**xirp2a, Xin actin-binding repeat-containing 2a, Danio rerio**

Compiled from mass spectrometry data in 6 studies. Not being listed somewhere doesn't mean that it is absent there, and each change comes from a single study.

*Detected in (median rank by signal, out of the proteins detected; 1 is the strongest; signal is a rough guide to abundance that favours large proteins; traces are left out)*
* eye	#480 of 2700 (1 study)
* larval trunk	#870 of 5700 (1 study)
* liver	#1000 of 5200 (1 study)
* larva	#1200 of 6000 (1 study)
* embryo	#2100 of 7700 (1 study)
* ventricle	#3100 of 5000 (1 study)